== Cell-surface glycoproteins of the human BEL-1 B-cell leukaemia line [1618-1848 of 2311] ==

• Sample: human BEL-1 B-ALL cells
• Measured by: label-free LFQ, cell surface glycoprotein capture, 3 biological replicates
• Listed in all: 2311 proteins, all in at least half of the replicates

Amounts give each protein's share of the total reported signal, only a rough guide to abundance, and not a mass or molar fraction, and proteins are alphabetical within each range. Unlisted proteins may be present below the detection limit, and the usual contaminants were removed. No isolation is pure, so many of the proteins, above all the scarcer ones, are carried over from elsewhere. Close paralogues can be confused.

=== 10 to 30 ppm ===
Iron-sulfur clusters transporter ABCB7, mitochondrial (ABCB7); Phosphatidylserine lipase ABHD16A (ABHD16A); Low molecular weight phosphotyrosine protein phosphatase (ACP1); Acetyl-coenzyme A synthetase 2-like, mitochondrial (ACSS1); Adenylosuccinate lyase (ADSL); ATPase family gene 2 protein homolog A (AFG2A); S-adenosylhomocysteine hydrolase-like protein 1 (AHCYL1/AHCYL2); Delta-1-pyrroline-5-carboxylate dehydrogenase, mitochondrial (ALDH4A1); THO complex subunit 4 (ALYREF); Serine/threonine-protein phosphatase 6 regulatory ankyrin repeat subunit A (ANKRD28); Serine/threonine-protein phosphatase 6 regulatory ankyrin repeat subunit B (ANKRD44); Acidic leucine-rich nuclear phosphoprotein 32 family member B (ANP32B); Annexin A7 (ANXA7); Arginase-1 (ARG1); Actin-related protein 2/3 complex subunit 3 (ARPC3); Arrestin domain-containing protein 1 (ARRDC1); Atlastin-2 (ATL2); V-type proton ATPase 116 kDa subunit a 2 (ATP6V0A2); V-type proton ATPase catalytic subunit A (ATP6V1A); ATP synthase mitochondrial F1 complex assembly factor 2 (ATPAF2); Attractin-like protein 1 (ATRNL1); RecQ-like DNA helicase BLM (BLM); Bystin (BYSL); Uncharacterized protein C1orf159 (C1orf159); CDK5 and ABL1 enzyme substrate 2 (CABLES2); Histone-arginine methyltransferase CARM1 (CARM1); Capping protein, Arp2/3 and myosin-I linker protein 2 (CARMIL2); E3 ubiquitin-protein ligase Hakai (CBLL1); PAT complex subunit CCDC47 (CCDC47).
CD320 antigen (CD320); Cell division cycle protein 23 homolog (CDC23); Cell division cycle-associated protein 7 (CDCA7); CDP-diacylglycerol--inositol 3-phosphatidyltransferase (CDIPT); Cyclin-dependent kinase 4 (CDK4); Putative lipid scramblase CLPTM1 (CLPTM1); Coronin-7 (CORO7); Copine-3 (CPNE3); Cleavage and polyadenylation specificity factor subunit 3 (CPSF3); Cleavage and polyadenylation specificity factor subunit 6 (CPSF6); Crooked neck-like protein 1 (CRNKL1); Beta/gamma crystallin domain-containing protein 1 (CRYBG1); Cold shock domain-containing protein E1 (CSDE1); RNA polymerase-associated protein CTR9 homolog (CTR9); Cullin-5 (CUL5); Drebrin (DBN1); Discoidin, CUB and LCCL domain-containing protein 2 (DCBLD2); Probable ATP-dependent RNA helicase DDX27 (DDX27); ATP-dependent DNA helicase DDX31 (DDX31); Probable ATP-dependent RNA helicase DDX47 (DDX47); Probable ATP-dependent RNA helicase DDX56 (DDX56); Thymidylate kinase (DTYMK); Cytoplasmic dynein 1 light intermediate chain 1 (DYNC1LI1); Dynein light chain 1, cytoplasmic (DYNLL1); Endothelin-converting enzyme 1 (ECE1); Enoyl-CoA delta isomerase 1, mitochondrial (ECI1); Polycomb protein EED (EED); Selenocysteine-specific elongation factor (EEFSEC); EH domain-containing protein 4 (EHD4).
E1A-binding protein p400 (EP400); Persulfide dioxygenase ETHE1, mitochondrial (ETHE1); Exocyst complex component 1 (EXOC1); Exocyst complex component 3 (EXOC3); Exosome complex component 10 (EXOSC10); Protein FAM171A2 (FAM171A2); rRNA-processing protein FCF1 homolog (FCF1); RNA-binding protein FUS (FUS); Tyrosine-protein kinase Fyn (FYN); Transcriptional repressor p66-alpha (GATAD2A); Golgi-specific brefeldin A-resistance guanine nucleotide exchange factor 1 (GBF1); ARF GTPase-activating protein GIT1 (GIT1); GEM-interacting protein (GMIP); Glypican-1 (GPC1); Protein GPR107 (GPR107); Beta-adrenergic receptor kinase 1 (GRK2); General transcription factor 3C polypeptide 3 (GTF3C3); Putative GTP-binding protein 6 (GTPBP6); Histone acetyltransferase type B catalytic subunit (HAT1); Hydroxymethylglutaryl-CoA lyase, mitochondrial (HMGCL); Hypoxanthine-guanine phosphoribosyltransferase (HPRT1); Inhibitor of nuclear factor kappa-B kinase subunit beta (IKBKB); Zinc finger protein Aiolos (IKZF3); Interleukin-3 receptor subunit alpha (IL3RA); Scaffold protein ILK (ILK); Integrator complex subunit 1 (INTS1); Integrator complex subunit 11 (INTS11); Integrator complex subunit 3 (INTS3); Inositol 1,4,5-trisphosphate receptor-interacting protein (ITPRIP).
Lysine-specific demethylase 2A (KDM2A); Kinesin-like protein KIF2C (KIF2C); Importin subunit alpha-4 (KPNA3); Cytosol aminopeptidase (LAP3); Lipopolysaccharide-responsive and beige-like anchor protein (LRBA); Leucine-rich repeat and calponin homology domain-containing protein 1 (LRCH1); DISP complex protein LRCH3 (LRCH3); Leucine-rich repeat and fibronectin type-III domain-containing protein 4 (LRFN4); Low-density lipoprotein receptor-related protein 8 (LRP8); Leucine-rich repeat-containing protein 58 (LRRC58); Protein LSM12 (LSM12); Endoplasmic reticulum mannosyl-oligosaccharide 1,2-alpha-mannosidase (MAN1B1); Microtubule-associated protein 1A (MAP1A); Mitogen-activated protein kinase kinase kinase kinase 1 (MAP4K1); MARCKS-related protein (MARCKSL1); Mediator of RNA polymerase II transcription subunit 23 (MED23); 7SK snRNA methylphosphate capping enzyme (MEPCE); Alpha-1,6-mannosyl-glycoprotein 2-beta-N-acetylglucosaminyltransferase (MGAT2); Malectin (MLEC); DNA mismatch repair protein Mlh1 (MLH1); Multiple myeloma tumor-associated protein 2 (MMTAG2); Large ribosomal subunit protein bL19m (MRPL19); Large ribosomal subunit protein uL2m (MRPL2); Large ribosomal subunit protein bL28m (MRPL28); Small ribosomal subunit protein uS12m (MRPS12); Small ribosomal subunit protein uS15m (MRPS15); Small ribosomal subunit protein uS17m (MRPS17); Small ribosomal subunit protein uS7m (MRPS7); NADH-ubiquinone oxidoreductase chain 4 (MT-ND4).
NADH-ubiquinone oxidoreductase chain 5 (MT-ND5); Metal-response element-binding transcription factor 2 (MTF2); Mitochondrial fission process protein 1 (MTFP1); Myeloid-associated differentiation marker (MYADM); Unconventional myosin-If (MYO1F); NBAS subunit of NRZ tethering complex (NBAS); NADH dehydrogenase [ubiquinone] iron-sulfur protein 8, mitochondrial (NDUFS8); MKI67 FHA domain-interacting nucleolar phosphoprotein (NIFK); Nucleolar complex protein 4 homolog (NOC4L); H/ACA ribonucleoprotein complex subunit 3 (NOP10); Nucleolar protein 14 (NOP14); Nuclear receptor-binding protein (NRBP1); Histone-lysine N-methyltransferase NSD2 (NSD2); Sterol-4-alpha-carboxylate 3-dehydrogenase, decarboxylating (NSDHL); 28S rRNA (cytosine-C(5))-methyltransferase (NSUN5); Ornithine aminotransferase, mitochondrial (OAT); Protein O-GlcNAcase (OGA); 2-oxoglutarate dehydrogenase complex component E1 (OGDH); Opioid growth factor receptor (OGFR); UDP-N-acetylglucosamine--peptide N-acetylglucosaminyltransferase 110 kDa subunit (OGT); Obg-like ATPase 1 (OLA1); Oxysterol-binding protein 1 (OSBP); Ubiquitin thioesterase OTUB1 (OTUB1); Prolyl 4-hydroxylase subunit alpha-1 (P4HA1); Phosphoprotein associated with glycosphingolipid-enriched microdomains 1 (PAG1); PCNA-associated factor (PCLAF); Phosphoribosylformylglycinamidine synthase (PFAS); Membrane-associated progesterone receptor component 2 (PGRMC2); PHD finger-like domain-containing protein 5A (PHF5A).
Phosphatidylinositol 4,5-bisphosphate 3-kinase catalytic subunit delta isoform (PIK3CD); Phosphatidylinositol 3-kinase regulatory subunit alpha (PIK3R1); Perilipin-3 (PLIN3); Pleiotropic regulator 1 (PLRG1); Protein PML (PML); Phosphomannomutase 2 (PMM2); DNA-directed RNA polymerase I subunit RPA1 (POLR1A); DNA-directed RNA polymerase I subunit RPA49 (POLR1E); DNA-directed RNA polymerase II subunit RPB3 (POLR2C); Ribonucleases P/MRP protein subunit POP1 (POP1); Protein phosphatase 1 regulatory inhibitor subunit 16B (PPP1R16B); Lysosomal Pro-X carboxypeptidase (PRCP); 5'-AMP-activated protein kinase subunit gamma-1 (PRKAG1); Serine/threonine-protein kinase D2 (PRKD2); Pre-mRNA-splicing factor 38A (PRPF38A); Phosphoribosyl pyrophosphate synthase-associated protein 1 (PRPSAP1); Phosphoribosyl pyrophosphate synthase-associated protein 2 (PRPSAP2); Proteasome subunit alpha type-6 (PSMA6); 26S proteasome non-ATPase regulatory subunit 12 (PSMD12); Paraspeckle component 1 (PSPC1); Pyrroline-5-carboxylate reductase 2 (PYCR2); Rab-like protein 3 (RABL3); Ras association domain-containing protein 2 (RASSF2); Pre-mRNA-splicing factor RBM22 (RBM22); Transcription factor p65 (RELA); DNA-binding protein REPIN1 (REPIN1); Chaperone Ric-8A (RIC8A); Ribonuclease inhibitor (RNH1); Ribonuclease P protein subunit p30 (RPP30).
Small ribosomal subunit protein eS21 (RPS21); Ribonucleoside-diphosphate reductase subunit M2 (RRM2); Protein S100-A9 (S100A9); Phosphatidylinositol-3-phosphatase SAC1 (SACM1L); Serine--tRNA ligase, cytoplasmic (SARS1); Retinoid-inducible serine carboxypeptidase (SCPEP1); Vesicle-trafficking protein SEC22b (SEC22B); SEC23-interacting protein (SEC23IP); Sideroflexin-3 (SFXN3); SH3 domain-containing kinase-binding protein 1 (SH3KBP1); Solute carrier organic anion transporter family member 4A1 (SLCO4A1); SLIT and NTRK-like protein 5 (SLITRK5); SWI/SNF-related matrix-associated actin-dependent regulator of chromatin subfamily A containing DEAD/H box 1 (SMARCAD1); WD40 repeat-containing protein SMU1 (SMU1); U2 small nuclear ribonucleoprotein B'' (SNRPB2); Small nuclear ribonucleoprotein F (SNRPF); Beta-2-syntrophin (SNTB2); Sterol O-acyltransferase 1 (SOAT1); Serine palmitoyltransferase 2 (SPTLC2); Signal recognition particle 9 kDa protein (SRP9); Signal transducer and activator of transcription 5A (STAT5A); Serine/threonine-protein kinase 4 (STK4); Stomatin (STOM); Symplekin (SYMPK); Nesprin-2 (SYNE2); Nesprin-3 (SYNE3); Transducin beta-like protein 3 (TBL3); FAST kinase domain-containing protein 4 (TBRG4); Tuftelin-interacting protein 11 (TFIP11).
Transmembrane protein 126A (TMEM126A); Tropomyosin alpha-3 chain (TPM3); Elongation factor Ts, mitochondrial (TSFM); Tubulin--tyrosine ligase-like protein 12 (TTLL12); Ubiquitin-protein ligase E3A (UBE3A); Uridine-cytidine kinase 2 (UCK2); UDP-glucose 6-dehydrogenase (UGDH); Cytochrome b-c1 complex subunit 8 (UQCRQ); Nucleolar pre-ribosomal-associated protein 1 (URB1); Unhealthy ribosome biogenesis protein 2 homolog (URB2); Ubiquitin carboxyl-terminal hydrolase 24 (USP24); Guanine nucleotide exchange factor VAV2 (VAV2); Intermembrane lipid transfer protein VPS13A (VPS13A); Serine/threonine-protein kinase VRK1 (VRK1); WD repeat and HMG-box DNA-binding protein 1 (WDHD1); pre-mRNA 3' end processing protein WDR33 (WDR33); WD repeat-containing protein 36 (WDR36); ATPase WRNIP1 (WRNIP1); Tyrosine--tRNA ligase, mitochondrial (YARS2); Endoribonuclease YbeY (YBEY); 14-3-3 protein beta/alpha (YWHAB); Zinc finger CCCH domain-containing protein 4 (ZC3H4); Zinc finger CCCH-type antiviral protein 1-like (ZC3HAV1L); Zinc finger MYM-type protein 4 (ZMYM4); Zinc finger protein 148 (ZNF148); Zinc finger protein 24 (ZNF24); Zinc finger protein 574 (ZNF574); E3 ubiquitin-protein ligase ZNF598 (ZNF598).